Caenorhabditis elegans FHA domain-containing protein (mcrs-1)

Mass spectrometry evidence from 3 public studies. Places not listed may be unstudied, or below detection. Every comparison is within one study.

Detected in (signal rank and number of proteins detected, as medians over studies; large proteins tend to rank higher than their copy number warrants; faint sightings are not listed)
young adult; rank 2900 of 5400 (1 study)

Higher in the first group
whole Caenorhabditis elegans worms | ufd-3 mutant vs wild type | 1.9-fold (n=3)
soluble fraction of lysate from non-synchronized hsp-17 deletion Caenorhabditis elegans heated at 37 °C | added Sip1 vs no added chaperone | quantified only in plus Sip1 (n=4)